**At1g66820 Glycine-rich protein in Arabidopsis thaliana**

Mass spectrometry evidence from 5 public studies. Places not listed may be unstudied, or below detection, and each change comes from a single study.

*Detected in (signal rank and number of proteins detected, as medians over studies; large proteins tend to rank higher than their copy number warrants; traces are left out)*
• shoot [rank 1100 of 4500 (2 studies, 330 to 1900)]
• whole plant [rank 1500 of 7500 (2 studies, 1200 to 1800)]

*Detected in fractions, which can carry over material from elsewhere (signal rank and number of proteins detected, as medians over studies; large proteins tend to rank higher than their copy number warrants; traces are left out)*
• chloroplasts [rank 860 of 3700 (1 study)]